**Rattus norvegicus Tbc1d22b (TBC1 domain family, member 22B)**

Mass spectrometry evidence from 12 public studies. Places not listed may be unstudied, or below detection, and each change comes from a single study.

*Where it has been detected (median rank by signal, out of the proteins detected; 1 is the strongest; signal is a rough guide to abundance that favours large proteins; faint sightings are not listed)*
submandibular gland: no. 2200 of 4700 (1 study)
spinal cord: no. 2900 of 6900 (2 studies, 1200 to 4500)
cultured neuronal cells: no. 2900 of 6300 (1 study)
medial prefrontal cortex: no. 3000 of 4500 (1 study)
frontal cortex: no. 4200 of 6700 (1 study)
INS-1E cells: no. 5200 of 10000 (1 study)
hippocampus: no. 5400 of 8500 (2 studies, 4800 to 5900)
neurointermediate lobe of pituitary: no. 5200 of 7800 (1 study)

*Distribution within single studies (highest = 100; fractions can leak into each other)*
fractions of INS-1E cells: cytoplasm 100, whole 40, membranes 10, nucleus 4

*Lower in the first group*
rat alveolar macrophage NR8383 cells; iE-DAP (24 h) vs untreated: 1.5-fold (n=4)

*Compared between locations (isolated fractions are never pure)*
Rattus norvegicus INS-1E cells; cytoplasm vs total lysate: 1.9-fold higher (n=3)
Rattus norvegicus INS-1E cells; membrane fraction vs total lysate: 4.9-fold lower (n=3)
Rattus norvegicus INS-1E cells; nucleus vs total lysate: 8.6-fold lower (n=3)

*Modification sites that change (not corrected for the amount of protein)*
S94 phosphorylation (A0A0G2JWM9): differentiated rat L6 myotubes; hyperosmotic stress vs untreated: 2-fold higher (n=3)